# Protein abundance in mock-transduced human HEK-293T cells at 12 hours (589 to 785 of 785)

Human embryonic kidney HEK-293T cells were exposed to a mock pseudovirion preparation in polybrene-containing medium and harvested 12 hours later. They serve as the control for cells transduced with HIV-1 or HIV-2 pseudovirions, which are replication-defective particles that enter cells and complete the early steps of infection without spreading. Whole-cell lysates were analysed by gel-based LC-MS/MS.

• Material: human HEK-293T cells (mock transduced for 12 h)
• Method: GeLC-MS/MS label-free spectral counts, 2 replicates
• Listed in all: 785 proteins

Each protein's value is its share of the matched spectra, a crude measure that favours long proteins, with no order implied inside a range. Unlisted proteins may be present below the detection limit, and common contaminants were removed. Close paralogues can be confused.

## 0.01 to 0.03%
Gene	Description
AASDHPPT	L-aminoadipate-semialdehyde dehydrogenase-phosphopantetheinyl transferase
ACIN1	Apoptotic chromatin condensation inducer in the nucleus
ACO2	Aconitate hydratase, mitochondrial
ACTN1	Alpha-actinin-1
AGK	Acylglycerol kinase, mitochondrial
AIFM1	Apoptosis-inducing factor 1, mitochondrial
AKR7A2	Aflatoxin B1 aldehyde reductase member 2
ALDH18A1	Delta-1-pyrroline-5-carboxylate synthase
ALDH9A1	4-trimethylaminobutyraldehyde dehydrogenase
ANXA1	Annexin A1
AP3D1	AP-3 complex subunit delta-1
ARID1A	AT-rich interactive domain-containing protein 1A
ARPC3	Actin-related protein 2/3 complex subunit 3
ARPC4	Actin-related protein 2/3 complex subunit 4
ATAD3A	ATPase family AAA domain-containing protein 3A
ATP6V1A	V-type proton ATPase catalytic subunit A
BAX	Apoptosis regulator BAX
BCAP31	B-cell receptor-associated protein 31
BOLA2	BolA-like protein 2
BOP1	Ribosome biogenesis protein BOP1
BSG	Basigin
BTF3	Transcription factor BTF3
CAD	Multifunctional protein CAD
CAT	Catalase
CCAR2	Cell cycle and apoptosis regulator protein 2
CCDC47	PAT complex subunit CCDC47
CDC5L	Cell division cycle 5-like protein
CFL2	Cofilin-2
CHCHD3	MICOS complex subunit MIC19
CIRBP	Cold-inducible RNA-binding protein
CKAP4	Cytoskeleton-associated protein 4
CLUH	Clustered mitochondria protein homolog
CNBP	CCHC-type zinc finger nucleic acid binding protein
COA3	Cytochrome c oxidase assembly factor 3 homolog, mitochondrial
COLGALT1	Procollagen galactosyltransferase 1
COPG1	Coatomer subunit gamma-1
CORO1C	Coronin-1C
COX5B	Cytochrome c oxidase subunit 5B, mitochondrial
CSTF2T	Cleavage stimulation factor subunit 2 tau variant
CTNND1	Catenin delta-1
CWC27	Spliceosome-associated protein CWC27 homolog
DCTN1	Dynactin subunit 1
DCTN2	Dynactin subunit 2
DDX19A	ATP-dependent RNA helicase DDX19A
DDX23	Probable ATP-dependent RNA helicase DDX23
DDX27	Probable ATP-dependent RNA helicase DDX27
DDX42	ATP-dependent RNA helicase DDX42
DDX46	Probable ATP-dependent RNA helicase DDX46
DDX54	ATP-dependent RNA helicase DDX54
DDX56	Probable ATP-dependent RNA helicase DDX56
DENR	Density-regulated protein
DKC1	H/ACA ribonucleoprotein complex subunit DKC1
DLAT	Dihydrolipoyllysine-residue acetyltransferase component of pyruvate dehydrogenase complex, mitochondrial
DPP3	Dipeptidyl peptidase 3
DPYSL2	Dihydropyrimidinase-related protein 2
DRG1	Developmentally-regulated GTP-binding protein 1
DYNC1H1	Cytoplasmic dynein 1 heavy chain 1
EFTUD2	116 kDa U5 small nuclear ribonucleoprotein component
EIF2B4	Translation initiation factor eIF2B subunit delta
EIF3E	Eukaryotic translation initiation factor 3 subunit E
EIF4G2	Eukaryotic translation initiation factor 4 gamma 2
EPB41L2	Band 4.1-like protein 2
ETFA	Electron transfer flavoprotein subunit alpha, mitochondrial
FBL	rRNA 2'-O-methyltransferase fibrillarin
FUBP3	Far upstream element-binding protein 3
GADD45GIP1	Large ribosomal subunit protein mL64
GCN1	Stalled ribosome sensor GCN1
GIGYF2	GRB10-interacting GYF protein 2
GMPS	GMP synthase [glutamine-hydrolyzing]
GNL1	Guanine nucleotide-binding protein-like 1
GOLIM4	Golgi integral membrane protein 4
GRSF1	G-rich sequence factor 1
GTF2F1	General transcription factor IIF subunit 1
HARS1	Histidine--tRNA ligase, cytoplasmic
HEATR3	HEAT repeat-containing protein 3
IPO7	Importin-7
IQGAP1	Ras GTPase-activating-like protein IQGAP1
ITPA	Inosine triphosphate pyrophosphatase
KLC2	Kinesin light chain 2
LAP3	Cytosol aminopeptidase
LRPPRC	Leucine-rich PPR motif-containing protein, mitochondrial
MARS1	Methionine--tRNA ligase, cytoplasmic
MCM7	DNA replication licensing factor MCM7
MRI1	Methylthioribose-1-phosphate isomerase
MRPS18B	Small ribosomal subunit protein mS40
NDUFB10	NADH dehydrogenase [ubiquinone] 1 beta subcomplex subunit 10
NEFM	Neurofilament medium polypeptide
NKRF	NF-kappa-B-repressing factor
NOL11	Nucleolar protein 11
NOP2	28S rRNA (cytosine(4447)-C(5))-methyltransferase
NOP53	Ribosome biogenesis protein NOP53
PAFAH1B3	Platelet-activating factor acetylhydrolase IB subunit alpha1
PDCD5	Programmed cell death protein 5
PELP1	Proline-, glutamic acid- and leucine-rich protein 1
PFDN2	Prefoldin subunit 2
PGP	Glycerol-3-phosphate phosphatase
PITPNB	Phosphatidylinositol transfer protein beta isoform
POLR1E	DNA-directed RNA polymerase I subunit RPA49
POLR2A	DNA-directed RNA polymerase II subunit RPB1
PPP1CA	Serine/threonine-protein phosphatase PP1-alpha catalytic subunit
PPP2CA	Serine/threonine-protein phosphatase 2A catalytic subunit alpha isoform
PRCC	Proline-rich protein PRCC
PRDX4	Peroxiredoxin-4
PRKAR2A	cAMP-dependent protein kinase type II-alpha regulatory subunit
PRPF19	Pre-mRNA-processing factor 19
PRPF40A	Pre-mRNA-processing factor 40 homolog A
PSAT1	Phosphoserine aminotransferase
PSMA7	Proteasome subunit alpha type-7
PSMC1	26S proteasome regulatory subunit 4
PSMD9	26S proteasome non-ATPase regulatory subunit 9
PUF60	Poly(U)-binding-splicing factor PUF60
PYCR3	Pyrroline-5-carboxylate reductase 3
RAC1/RAC3	Ras-related C3 botulinum toxin substrate 1
RAP1B	Ras-related protein Rap-1b
RBM10	RNA-binding protein 10
RBM12	RNA-binding protein 12
RBM26	RNA-binding protein 26
RBM27	RNA-binding protein 27
RBM42	RNA-binding protein 42
RCC2	Protein RCC2
RNF114	E3 ubiquitin-protein ligase RNF114
RPL10	Large ribosomal subunit protein uL16
RPL15	Large ribosomal subunit protein eL15
RPL21	Large ribosomal subunit protein eL21
RPS29	Small ribosomal subunit protein uS14
RPS9	Small ribosomal subunit protein uS4
RRP1B	Ribosomal RNA processing protein 1 homolog B
RRS1	Ribosome biogenesis regulatory protein homolog
SAFB2	Scaffold attachment factor B2
SCRN1	Secernin-1
SDHA	Succinate dehydrogenase [ubiquinone] flavoprotein subunit, mitochondrial
SEPTIN7	Septin-7
SH3GLB1	Endophilin-B1
SLK	STE20-like serine/threonine-protein kinase
SMARCA4	SWI/SNF-related matrix-associated actin-dependent regulator of chromatin subfamily A member 4
SMARCA5	SWI/SNF-related matrix-associated actin-dependent regulator of chromatin subfamily A member 5
SMC4	Structural maintenance of chromosomes protein 4
SNX2	Sorting nexin-2
SON	Protein SON
SPTBN5	Spectrin beta chain, non-erythrocytic 5
SRRM1	Serine/arginine repetitive matrix protein 1
STAU1	Double-stranded RNA-binding protein Staufen homolog 1
STUB1	E3 ubiquitin-protein ligase CHIP
SUMF2	Inactive C-alpha-formylglycine-generating enzyme 2
SUPT6H	Transcription elongation factor SPT6
SURF6	Surfeit locus protein 6
TBC1D4	TBC1 domain family member 4
TCEA1	Transcription elongation factor A protein 1
TIMM50	Mitochondrial import inner membrane translocase subunit TIM50
TMEM109	Voltage-gated monoatomic cation channel TMEM109
TMPO	Lamina-associated polypeptide 2, isoform alpha
TMUB1	Transmembrane and ubiquitin-like domain-containing protein 1
TNPO1	Transportin-1
TXNDC5	Thioredoxin domain-containing protein 5
TXNL1	Thioredoxin-like protein 1
UBA5	Ubiquitin-like modifier-activating enzyme 5
UBAP2	Ubiquitin-associated protein 2
UBAP2L	Ubiquitin-associated protein 2-like
UBE2N	Ubiquitin-conjugating enzyme E2 N
UBE2S	Ubiquitin-conjugating enzyme E2 S
UBR4	E3 ubiquitin-protein ligase UBR4
UHRF1	E3 ubiquitin-protein ligase UHRF1
UNC45A	Protein unc-45 homolog A
UPF1	Regulator of nonsense transcripts 1
UTP14A	U3 small nucleolar RNA-associated protein 14 homolog A
VDAC1	Non-selective voltage-gated ion channel VDAC1
WTAP	Pre-mRNA-splicing regulator WTAP
ZC3H14	Zinc finger CCCH domain-containing protein 14
ZC3H15	Zinc finger CCCH domain-containing protein 15
ZNF598	E3 ubiquitin-protein ligase ZNF598
ZRANB2	Zinc finger Ran-binding domain-containing protein 2

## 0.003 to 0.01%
Gene	Name
ADSL	Adenylosuccinate lyase
ARHGAP17	Rho GTPase-activating protein 17
CD2BP2	CD2 antigen cytoplasmic tail-binding protein 2
DYNC1I2	Cytoplasmic dynein 1 intermediate chain 2
EIF3D	Eukaryotic translation initiation factor 3 subunit D
EIF6	Eukaryotic translation initiation factor 6
EXOSC10	Exosome complex component 10
FHL1	Four and a half LIM domains protein 1
FKBP3	Peptidyl-prolyl cis-trans isomerase FKBP3
GSPT2	Eukaryotic peptide chain release factor GTP-binding subunit ERF3B
GSR	Glutathione reductase, mitochondrial
LTA4H	Leukotriene A-4 hydrolase
MACF1	Microtubule-actin cross-linking factor 1, isoforms 1/2/3/4/5
PES1	Pescadillo homolog
PRDX3	Thioredoxin-dependent peroxide reductase, mitochondrial
RNF181	E3 ubiquitin-protein ligase RNF181
RRP12	RRP12-like protein
SCRIB	Protein scribble homolog
SPTBN2	Spectrin beta chain, non-erythrocytic 2
TFAM	Transcription factor A, mitochondrial
TPX2	Targeting protein for Xklp2
TRRAP	Transformation/transcription domain-associated protein
TTLL12	Tubulin--tyrosine ligase-like protein 12
VBP1	Prefoldin subunit 3
XPO5	Exportin-5
ZC3H18	Zinc finger CCCH domain-containing protein 18